Nile tilapia sperm proteome after 120 days at 32 °C versus 28 °C

Adult male Nile tilapia were held at 32 °C or at the control temperature of 28 °C for 120 days, and milt was then collected from the genital papilla. Sperm were pelleted, lysed and digested, and proteins were compared by label-free LC-MS/MS. Tilapia are tropical fish, but prolonged high water temperature is known to impair testis function and sperm quality in many fishes.

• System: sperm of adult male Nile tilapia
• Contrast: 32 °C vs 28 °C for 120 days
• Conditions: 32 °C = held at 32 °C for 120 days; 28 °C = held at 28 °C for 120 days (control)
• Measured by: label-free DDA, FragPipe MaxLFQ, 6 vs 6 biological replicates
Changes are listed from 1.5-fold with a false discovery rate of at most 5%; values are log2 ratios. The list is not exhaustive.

Of 2711 proteins compared, 37 were higher and 42 lower in “32 °C” than in “28 °C”.

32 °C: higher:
gene or accession,protein,log2 fold change,q
vps25,Vacuolar protein-sorting-associated protein 25,+3.2,0.04
hdlbpa,Vigilin,+1.7,0.04
LOC100698861,USH1 protein network component sans,+1.6,0.03
arl2bp,ADP-ribosylation factor-like protein 2-binding protein,+1.5,0.01
LOC100706682,ATP-dependent RNA helicase DHX15,+1.5,0.01
ssrp1a,FACT complex subunit SSRP1,+1.4,0.004
cdc34a,E2 ubiquitin-conjugating enzyme,+1.3,0.02
A0A669EYI2,Histone H1,+1.3,0.05
ppie,Peptidyl-prolyl cis-trans isomerase E,+1.3,0.03
ube2nb,UBC core domain-containing protein,+1.2,0.05
sigmar1,Sigma non-opioid intracellular receptor 1,+1.1,0.03
psme3,Proteasome activator complex subunit 3,+1.1,0.05
chm,Rab proteins geranylgeranyltransferase component A,+1.1,0.03
LOC109198951,Histone H1,+1.0,0.03
cand2,TATA-binding protein interacting (TIP20) domain-containing protein,+1.0,0.01
kat7b,Histone acetyltransferase,+1.0,0.03
LOC100695351,"Retinoblastoma binding protein 4, like",+1.0,0.04
mfge8b,Milk fat globule EGF and factor V/VIII domain containing b,+0.9,0.04
meak7,MTOR-associated protein MEAK7,+0.9,0.05
cdk1,Cyclin-dependent kinase 1,+0.9,0.01
arl6,ADP-ribosylation factor-like protein 6,+0.9,0.04
sptlc2b,serine C-palmitoyltransferase,+0.9,0.01
UBB,Ubiquitin B,+0.9,0.002
LOC100695995,E2 ubiquitin-conjugating enzyme,+0.9,0.03
pds5b,PDS5 cohesin associated factor B,+0.9,0.01
stx5a,Syntaxin-5,+0.8,0.05
I3K930,ATPase family AAA domain-containing protein 2,+0.8,0.04
huwe1,E3 ubiquitin-protein ligase HUWE1,+0.8,0.02
LOC100708677,Tubulin folding cofactor E-like a,+0.8,0.01
rad21l1,RAD21 cohesin complex component like 1,+0.8,0.01
bcl2l13,BCL2 like 13,+0.7,0.03
hsd17b12b,Hydroxysteroid (17-beta) dehydrogenase 12b,+0.7,0.03
rad23b,UV excision repair protein RAD23,+0.7,0.04
DCAF1,DDB1- and CUL4-associated factor 1,+0.7,0.04
A0A669CAD9,Cohesin subunit SA,+0.6,0.03
A0A669BLH3,Cohesin subunit SA,+0.6,0.05
scfd1,Sec1 family domain-containing protein 1,+0.6,0.05

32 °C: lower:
gene name,name,log2 fold change,q
dcst1,DC-STAMP domain containing 1,-2.2,0.01
LOC100693529,Serine/arginine-rich splicing factor 10,-2.0,0.02
rpl10,Ribosomal protein L10,-1.5,0.05
thnsl2,Threonine synthase-like 2,-1.4,0.04
rpl6,Large ribosomal subunit protein eL6,-1.4,0.02
tmem147,BOS complex subunit TMEM147,-1.4,0.04
rpl15,Ribosomal protein L15,-1.3,0.02
rpl13a,Large ribosomal subunit protein uL13,-1.3,0.02
rpl27,60S ribosomal protein L27,-1.3,0.04
atl1,Atlastin-1,-1.3,0.01
zftraf1,Zinc finger TRAF-type-containing protein 1,-1.3,0.05
SCD,stearoyl-CoA 9-desaturase,-1.2,0.03
rpl4,Ribosomal protein L4,-1.2,0.03
rpl12,Large ribosomal subunit protein uL11,-1.2,0.01
rpl32,60S ribosomal protein L32,-1.2,0.04
rps2,Small ribosomal subunit protein uS5,-1.2,0.04
LOC100700077,acyl-CoA (8-3)-desaturase,-1.2,0.01
sdsl,L-serine ammonia-lyase,-1.1,0.03
rpl14,Large ribosomal subunit protein eL14,-1.1,0.05
rpl3,Large ribosomal subunit protein uL3,-1.1,0.03
rpl23a,Large ribosomal subunit protein uL23,-1.1,0.05
rpl18,Large ribosomal subunit protein eL18,-1.1,0.04
RPS20,Small ribosomal subunit protein uS10,-1.1,0.04
rpl17,Large ribosomal subunit protein uL22,-1.1,0.05
rpl18a,Large ribosomal subunit protein eL20,-1.1,0.05
dcst2,DC-STAMP domain containing 2,-1.0,0.03
os9,Endoplasmic reticulum lectin,-1.0,0.03
LOC100702191,Acrosin,-1.0,0.03
LOC100701353,NudE neurodevelopment protein 1,-1.0,0.05
nomo,NODAL modulator 1,-1.0,0.01
syvn1,RING-type E3 ubiquitin transferase,-0.9,0.05
nsdhl,"Sterol-4-alpha-carboxylate 3-dehydrogenase, decarboxylating",-0.9,0.02
rpl7,Large ribosomal subunit protein uL30,-0.9,0.05
clta,Clathrin light chain,-0.9,0.02
rpl23,Large ribosomal subunit protein uL14,-0.9,0.04
ncln,Nicalin,-0.9,0.02
A0A669DRD7,P-type Ca(2+) transporter,-0.8,0.02
ap2a1,AP-2 complex subunit alpha,-0.8,0.05
ddx3xa,RNA helicase,-0.7,0.05
ppp2r5eb,Serine/threonine protein phosphatase 2A regulatory subunit,-0.6,0.03
cltca,Clathrin heavy chain,-0.6,0.05
lman1,"Lectin, mannose-binding, 1",-0.6,0.04

Many ribosomal proteins, mostly of the large subunit, are lower at 32 °C, while linker histone H1, the FACT subunit SSRP1 and several ubiquitin-pathway enzymes are higher. Lower acrosin and the sperm–egg fusion proteins DCST1 and DCST2 point to effects on fertilization machinery. Because milt contains residual cytoplasm and some less mature cells, part of the shift may reflect a change in the makeup of the ejaculate rather than in individual sperm.